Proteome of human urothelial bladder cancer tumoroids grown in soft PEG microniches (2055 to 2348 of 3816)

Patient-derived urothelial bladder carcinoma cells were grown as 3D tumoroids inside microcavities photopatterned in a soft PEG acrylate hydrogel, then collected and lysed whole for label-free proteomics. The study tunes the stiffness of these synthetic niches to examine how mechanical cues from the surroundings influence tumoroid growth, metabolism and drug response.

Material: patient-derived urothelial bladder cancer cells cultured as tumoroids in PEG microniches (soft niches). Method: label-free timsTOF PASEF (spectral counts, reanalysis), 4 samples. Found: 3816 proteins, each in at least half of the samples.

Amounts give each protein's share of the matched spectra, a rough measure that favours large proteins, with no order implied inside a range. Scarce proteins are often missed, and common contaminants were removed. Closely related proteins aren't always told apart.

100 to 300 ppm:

| symbol | name |
| --- | --- |
| A0A0B4J2D5 |  |
| AAR2 | Protein AAR2 homolog |
| ABRAXAS2 | BRISC complex subunit Abraxas 2 |
| ACADS | Short-chain specific acyl-CoA dehydrogenase, mitochondrial |
| ACP1 | Low molecular weight phosphotyrosine protein phosphatase |
| ADIRF | Adipogenesis regulatory factor |
| AGTRAP | Type-1 angiotensin II receptor-associated protein |
| AKT1 | RAC-alpha serine/threonine-protein kinase |
| AMPD2 | AMP deaminase 2 |
| ANKHD1 | Ankyrin repeat and KH domain-containing protein 1 |
| AP1G2 | AP-1 complex subunit gamma-like 2 |
| AP2A2 | AP-2 complex subunit alpha-2 |
| ARF5 | ADP-ribosylation factor 5 |
| ARIH1 | E3 ubiquitin-protein ligase ARIH1 |
| ARL1 | ADP-ribosylation factor-like protein 1 |
| ARL3 | ADP-ribosylation factor-like protein 3 |
| ATG7 | Ubiquitin-like modifier-activating enzyme ATG7 |
| ATP5MF | ATP synthase F(0) complex subunit f, mitochondrial |
| ATP5MG | ATP synthase F(0) complex subunit g, mitochondrial |
| ATP6AP2 | Renin receptor |
| B4GALT1 | Beta-1,4-galactosyltransferase 1 |
| BCAP29 | B-cell receptor-associated protein 29 |
| BCL2L13 | Bcl-2-like protein 13 |
| BOLA2 | BolA-like protein 2 |
| CASP1 | Caspase-1 |
| CAV1 | Caveolin-1 |
| CBX5 | Chromobox protein homolog 5 |
| CD63 | CD63 antigen |
| CD9 | CD9 antigen |
| CDC27 | Cell division cycle protein 27 homolog |
| CDC40 | Pre-mRNA-processing factor 17 |
| CDCP1 | CUB domain-containing protein 1 |
| CDIPT | CDP-diacylglycerol--inositol 3-phosphatidyltransferase |
| CDK5RAP3 | CDK5 regulatory subunit-associated protein 3 |
| CDYL | Chromodomain Y-like protein |
| CELF1 | CUGBP Elav-like family member 1 |
| CHLSN | Protein cholesin |
| CIAO1 | Probable cytosolic iron-sulfur protein assembly protein CIAO1 |
| CLPP | ATP-dependent Clp protease proteolytic subunit, mitochondrial |
| CLPX | ATP-dependent clpX-like chaperone, mitochondrial |
| CMTR1 | Cap-specific mRNA (nucleoside-2'-O-)-methyltransferase 1 |
| COG2 | Conserved oligomeric Golgi complex subunit 2 |
| COG4 | Conserved oligomeric Golgi complex subunit 4 |
| CORO2A | Coronin-2A |
| CORO7 | Coronin-7 |
| CSTF1 | Cleavage stimulation factor subunit 1 |
| CTR9 | RNA polymerase-associated protein CTR9 homolog |
| CWF19L1 | CWF19-like protein 1 |
| CYP1A1 | Cytochrome P450 1A1 |
| CYP4F2 | Cytochrome P450 4F2 |
| DAD1 | Dolichyl-diphosphooligosaccharide--protein glycosyltransferase subunit DAD1 |
| DARS2 | Aspartate--tRNA ligase, mitochondrial |
| DCAF7 | DDB1- and CUL4-associated factor 7 |
| DCTN3 | Dynactin subunit 3 |
| DDRGK1 | DDRGK domain-containing protein 1 |
| DDX20 | Probable ATP-dependent RNA helicase DDX20 |
| DDX50 | ATP-dependent RNA helicase DDX50 |
| DERA | Deoxyribose-phosphate aldolase |
| DFFA | DNA fragmentation factor subunit alpha |
| DGKA | Diacylglycerol kinase alpha |
| DNAJB12 | DnaJ homolog subfamily B member 12 |
| DNAJC11 | DnaJ homolog subfamily C member 11 |
| DNAJC2 | DnaJ homolog subfamily C member 2 |
| DNAJC9 | DnaJ homolog subfamily C member 9 |
| DSTN | Destrin |
| EIF1AY | Eukaryotic translation initiation factor 1A, Y-chromosomal |
| EIF2B2 | Translation initiation factor eIF2B subunit beta |
| EIF2B5 | Translation initiation factor eIF2B subunit epsilon |
| EPCAM | Epithelial cell adhesion molecule |
| EPS8L1 | Epidermal growth factor receptor kinase substrate 8-like protein 1 |
| ERLEC1 | Endoplasmic reticulum lectin 1 |
| ETHE1 | Persulfide dioxygenase ETHE1, mitochondrial |
| EVPL | Envoplakin |
| EXOC5 | Exocyst complex component 5 |
| EXOC8 | Exocyst complex component 8 |
| EXOSC6 | Exosome complex component MTR3 |
| F11R | Junctional adhesion molecule A |
| FAM3C | Protein FAM3C |
| FAM98A | Protein FAM98A |
| FKBP1A | Peptidyl-prolyl cis-trans isomerase FKBP1A |
| FOXK1 | Forkhead box protein K1 |
| FUCA2 | Plasma alpha-L-fucosidase |
| GATAD2B | Transcriptional repressor p66-beta |
| GLG1 | Golgi apparatus protein 1 |
| GMFB | Glia maturation factor beta |
| GNG12 | Guanine nucleotide-binding protein G(I)/G(S)/G(O) subunit gamma-12 |
| GNPNAT1 | Glucosamine 6-phosphate N-acetyltransferase |
| GPC1 | Glypican-1 |
| GPD1L | Glycerol-3-phosphate dehydrogenase 1-like protein |
| GRWD1 | Glutamate-rich WD repeat-containing protein 1 |
| GSK3A | Glycogen synthase kinase-3 alpha |
| HELZ2 | 3'-5' exoribonuclease HELZ2 |
| HEXIM1 | Protein HEXIM1 |
| HINT2 | Adenosine 5'-monophosphoramidase HINT2 |
| HLTF | Helicase-like transcription factor |
| IDH3G | Isocitrate dehydrogenase [NAD] subunit gamma, mitochondrial |
| IMP4 | U3 small nucleolar ribonucleoprotein protein IMP4 |
| INPP4B | Inositol polyphosphate 4-phosphatase type II |
| IRF3 | Interferon regulatory factor 3 |
| ITGB6 | Integrin beta-6 |
| ITPR2 | Inositol 1,4,5-trisphosphate-gated calcium channel ITPR2 |
| JAGN1 | Protein jagunal homolog 1 |
| KIF13B | Kinesin-like protein KIF13B |
| KIF2C | Kinesin-like protein KIF2C |
| KIFBP | KIF-binding protein |
| KPNA4 | Importin subunit alpha-3 |
| LAMTOR1 | Ragulator complex protein LAMTOR1 |
| LARP7 | La-related protein 7 |
| LGALS1 | Galectin-1 |
| LIG3 | DNA ligase 3 |
| LLPH | Protein LLP homolog |
| LRRC8A | Volume-regulated anion channel subunit LRRC8A |
| LSG1 | Large subunit GTPase 1 homolog |
| LSM12 | Protein LSM12 |
| LSM3 | U6 snRNA-associated Sm-like protein LSm3 |
| LUZP1 | Leucine zipper protein 1 |
| LYPLA1 | Acyl-protein thioesterase 1 |
| LYPLA2 | Acyl-protein thioesterase 2 |
| LYPLAL1 | Lysophospholipase-like protein 1 |
| MAIP1 | m-AAA protease-interacting protein 1, mitochondrial |
| MAK16 | Protein MAK16 homolog |
| MAN2B1 | Lysosomal alpha-mannosidase |
| MCAT | Malonyl-CoA-acyl carrier protein transacylase, mitochondrial |
| MCMBP | Mini-chromosome maintenance complex-binding protein |
| MEAK7 | MTOR-associated protein MEAK7 |
| MED12 | Mediator of RNA polymerase II transcription subunit 12 |
| MEMO1 | Protein MEMO1 |
| MIA2 | Melanoma inhibitory activity protein 2 |
| MPI | Mannose-6-phosphate isomerase |
| MRPL1 | Large ribosomal subunit protein uL1m |
| MRPL19 | Large ribosomal subunit protein bL19m |
| MRPL24 | Large ribosomal subunit protein uL24m |
| MRPL3 | Large ribosomal subunit protein uL3m |
| MRPL30 | Large ribosomal subunit protein uL30m |
| MRPL38 | Large ribosomal subunit protein mL38 |
| MRPL45 | Large ribosomal subunit protein mL45 |
| MRPL48 | Large ribosomal subunit protein mL48 |
| MRPS14 | Small ribosomal subunit protein uS14m |
| MRPS16 | Small ribosomal subunit protein bS16m |
| MYO1D | Unconventional myosin-Id |
| NACA | Nascent polypeptide-associated complex subunit alpha, muscle-specific form |
| NBAS | NBAS subunit of NRZ tethering complex |
| NDUFA8 | NADH dehydrogenase [ubiquinone] 1 alpha subcomplex subunit 8 |
| NDUFAF4 | NADH dehydrogenase [ubiquinone] 1 alpha subcomplex assembly factor 4 |
| NDUFB3 | NADH dehydrogenase [ubiquinone] 1 beta subcomplex subunit 3 |
| NDUFB4 | NADH dehydrogenase [ubiquinone] 1 beta subcomplex subunit 4 |
| NEDD4L | E3 ubiquitin-protein ligase NEDD4-like |
| NELFB | Negative elongation factor B |
| NGDN | Neuroguidin |
| NIPBL | Nipped-B-like protein |
| NOL9 | Polynucleotide 5'-hydroxyl-kinase NOL9 |
| NOP16 | Nucleolar protein 16 |
| NR3C1 | Glucocorticoid receptor |
| NTPCR | Cancer-related nucleoside-triphosphatase |
| NUTF2 | Nuclear transport factor 2 |
| OS9 | Protein OS-9 |
| OSBPL9 | Oxysterol-binding protein-related protein 9 |
| PACSIN3 | Protein kinase C and casein kinase substrate in neurons protein 3 |
| PCYT1A | Choline-phosphate cytidylyltransferase A |
| PDCD6 | Programmed cell death protein 6 |
| PDXDC1 | Pyridoxal-dependent decarboxylase domain-containing protein 1 |
| PEX14 | Peroxisomal membrane protein PEX14 |
| PFDN1 | Prefoldin subunit 1 |
| PFDN5 | Prefoldin subunit 5 |
| PFKFB2 | 6-phosphofructo-2-kinase/fructose-2,6-bisphosphatase 2 |
| PGRMC1 | Membrane-associated progesterone receptor component 1 |
| PIGU | GPI-anchor transamidase component PIGU |
| PKP2 | Plakophilin-2 |
| PLCD3 | 1-phosphatidylinositol 4,5-bisphosphate phosphodiesterase delta-3 |
| PLD1 | Phospholipase D1 |
| PLEK2 | Pleckstrin-2 |
| POFUT2 | GDP-fucose protein O-fucosyltransferase 2 |
| PPAN | Suppressor of SWI4 1 homolog |
| PPME1 | Protein phosphatase methylesterase 1 |
| PPP1R13L | RelA-associated inhibitor |
| PPP1R2 | Protein phosphatase inhibitor 2 |
| PPP1R8 | Nuclear inhibitor of protein phosphatase 1 |
| PPP2R5E | Serine/threonine-protein phosphatase 2A 56 kDa regulatory subunit epsilon isoform |
| PRKCD | Protein kinase C delta type |
| PRPS1 | Ribose-phosphate pyrophosphokinase 1 |
| PSIP1 | PC4 and SFRS1-interacting protein |
| PSMB6 | Proteasome subunit beta type-6 |
| PSME4 | Proteasome activator complex subunit 4 |
| PSMG2 | Proteasome assembly chaperone 2 |
| PTBP3 | Polypyrimidine tract-binding protein 3 |
| PTPA | Serine/threonine-protein phosphatase 2A activator |
| PTRH2 | Peptidyl-tRNA hydrolase 2, mitochondrial |
| PUS1 | Pseudouridylate synthase 1 homolog |
| PVR | Poliovirus receptor |
| PXN | Paxillin |
| PYCR2 | Pyrroline-5-carboxylate reductase 2 |
| RAB18 | Ras-related protein Rab-18 |
| RAB27B | Ras-related protein Rab-27B |
| RAB5A | Ras-related protein Rab-5A |
| RAB5B | Ras-related protein Rab-5B |
| RACGAP1 | Rac GTPase-activating protein 1 |
| RALB | Ras-related protein Ral-B |
| RANBP3 | Ran-binding protein 3 |
| RBBP9 | Serine hydrolase RBBP9 |
| RBM15 | RNA-binding protein 15 |
| RBM26 | RNA-binding protein 26 |
| RBM3 | RNA-binding protein 3 |
| RBX1 | E3 ubiquitin-protein ligase RBX1 |
| RCL1 | RNA 3'-terminal phosphate cyclase-like protein |
| REL | Proto-oncogene c-Rel |
| RFC5 | Replication factor C subunit 5 |
| RIC8A | Chaperone Ric-8A |
| RNF20 | E3 ubiquitin-protein ligase BRE1A |
| RPL22 | Large ribosomal subunit protein eL22 |
| RPS26 | Small ribosomal subunit protein eS26 |
| RPS28 | Small ribosomal subunit protein eS28 |
| RRP15 | RRP15-like protein |
| RSU1 | Ras suppressor protein 1 |
| S100A13 | Protein S100-A13 |
| S100A14 | Protein S100-A14 |
| SAFB2 | Scaffold attachment factor B2 |
| SCAMP1 | Secretory carrier-associated membrane protein 1 |
| SELENOT | Thioredoxin reductase-like selenoprotein T |
| SF3B6 | Splicing factor 3B subunit 6 |
| SH3KBP1 | SH3 domain-containing kinase-binding protein 1 |
| SLC25A4 | ADP/ATP translocase 1 |
| SMARCB1 | SWI/SNF-related matrix-associated actin-dependent regulator of chromatin subfamily B member 1 |
| SMARCD2 | SWI/SNF-related matrix-associated actin-dependent regulator of chromatin subfamily D member 2 |
| SNAP23 | Synaptosomal-associated protein 23 |
| SNRPD3 | Small nuclear ribonucleoprotein Sm D3 |
| SNRPE | Small nuclear ribonucleoprotein E |
| SNRPF | Small nuclear ribonucleoprotein F |
| SNU13 | NHP2-like protein 1 |
| SNX2 | Sorting nexin-2 |
| SOAT1 | Sterol O-acyltransferase 1 |
| SRI | Sorcin |
| SRP9 | Signal recognition particle 9 kDa protein |
| SSR1 | Translocon-associated protein subunit alpha |
| STAT2 | Signal transducer and activator of transcription 2 |
| STRBP | Spermatid perinuclear RNA-binding protein |
| STRN4 | Striatin-4 |
| STX12 | Syntaxin-12 |
| STX6 | Syntaxin-6 |
| STXBP2 | Syntaxin-binding protein 2 |
| STXBP3 | Syntaxin-binding protein 3 |
| SUMO1 | Small ubiquitin-related modifier 1 |
| SUMO2 | Small ubiquitin-related modifier 2 |
| SUPV3L1 | ATP-dependent RNA helicase SUPV3L1, mitochondrial |
| SYAP1 | Synapse-associated protein 1 |
| TAP2 | Antigen peptide transporter 2 |
| THBS1 | Thrombospondin-1 |
| THOC6 | THO complex subunit 6 |
| TIAL1 | Nucleolysin TIAR |
| TIGAR | Fructose-2,6-bisphosphatase TIGAR |
| TIMM13 | Mitochondrial import inner membrane translocase subunit Tim13 |
| TM9SF4 | Transmembrane 9 superfamily member 4 |
| TMED4 | Transmembrane emp24 domain-containing protein 4 |
| TMED7 | Transmembrane emp24 domain-containing protein 7 |
| TMED9 | Transmembrane emp24 domain-containing protein 9 |
| TMEM214 | Transmembrane protein 214 |
| TMEM263 | Transmembrane protein 263 |
| TOLLIP | Toll-interacting protein |
| TOR1A | Torsin-1A |
| TPD52L1 | Tumor protein D53 |
| TPP1 | Tripeptidyl-peptidase 1 |
| TPX2 | Targeting protein for Xklp2 |
| TRA2A | Transformer-2 protein homolog alpha |
| TRADD | Tumor necrosis factor receptor type 1-associated DEATH domain protein |
| TRAPPC3 | Trafficking protein particle complex subunit 3 |
| TRIM22 | E3 ubiquitin-protein ligase TRIM22 |
| TRIP11 | Thyroid receptor-interacting protein 11 |
| TSR1 | Pre-rRNA-processing protein TSR1 homolog |
| TUBA4A | Tubulin alpha-4A chain |
| TUSC3 | Dolichyl-diphosphooligosaccharide--protein glycosyltransferase subunit TUSC3 |
| TXNDC9 | Thioredoxin domain-containing protein 9 |
| UBA3 | NEDD8-activating enzyme E1 catalytic subunit |
| UBE2Z | Ubiquitin-conjugating enzyme E2 Z |
| UBE4A | Ubiquitin conjugation factor E4 A |
| UBQLN4 | Ubiquilin-4 |
| UBXN4 | UBX domain-containing protein 4 |
| UBXN7 | UBX domain-containing protein 7 |
| UGT1A10 | UDP-glucuronosyltransferase 1A10 |
| UMPS | Uridine 5'-monophosphate synthase |
| UNC13D | Protein unc-13 homolog D |
| UPP1 | Uridine phosphorylase 1 |
| UQCC1 | Ubiquinol-cytochrome c reductase complex assembly factor 1 |
| UQCR10 | Cytochrome b-c1 complex subunit 9 |
| USP47 | Ubiquitin carboxyl-terminal hydrolase 47 |
| UTP25 | U3 small nucleolar RNA-associated protein 25 homolog |
| VPS16 | Vacuolar protein sorting-associated protein 16 homolog |
| VPS33B | Vacuolar protein sorting-associated protein 33B |
| VWA8 | von Willebrand factor A domain-containing protein 8 |
| WDR26 | WD repeat-containing protein 26 |
| WDR6 | tRNA (34-2'-O)-methyltransferase regulator WDR6 |
| WDR77 | Methylosome protein WDR77 |
| WNK1 | Serine/threonine-protein kinase WNK1 |
| XRCC1 | DNA repair protein XRCC1 |
| YTHDF2 | YTH domain-containing family protein 2 |
| ZNF622 | Cytoplasmic 60S subunit biogenesis factor ZNF622 |